**Proteins co-purifying with PTP-tagged PPL2 from Trypanosoma brucei bloodstream forms**

PPL2, a primase-polymerase-like protein, is one of several proteins previously found near telomeres in the African trypanosome Trypanosoma brucei. Bloodstream-form parasites carrying an endogenous PTP tag (protein C, TEV site and protein A) on PPL2 were lysed and the tagged protein was captured on IgG beads. Untagged wild-type cells processed the same way served as the control, so proteins enriched in the tagged samples are candidate PPL2 partners.

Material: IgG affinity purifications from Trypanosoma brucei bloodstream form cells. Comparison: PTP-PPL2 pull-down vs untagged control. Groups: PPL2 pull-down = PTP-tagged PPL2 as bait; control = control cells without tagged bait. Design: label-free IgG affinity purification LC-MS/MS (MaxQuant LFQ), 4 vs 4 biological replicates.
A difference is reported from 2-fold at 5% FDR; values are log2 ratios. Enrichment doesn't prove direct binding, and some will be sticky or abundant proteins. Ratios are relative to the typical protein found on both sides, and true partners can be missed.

Of 38 proteins compared, 2 were enriched.

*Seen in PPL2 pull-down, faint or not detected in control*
• Tb427.10.2520 (hypothetical protein, conserved) | 4/4 replicates
• Tb427tmp.02.3250 (DNA polymerase theta, putative) | 4/4 replicates

The bait itself, gene Tb927.10.2520, is detected only in the tagged purifications, which confirms the capture worked. A protein annotated as a putative DNA polymerase theta co-purifies. Enolase is an abundant glycolytic enzyme, so its modest enrichment may reflect nonspecific binding rather than a true partner.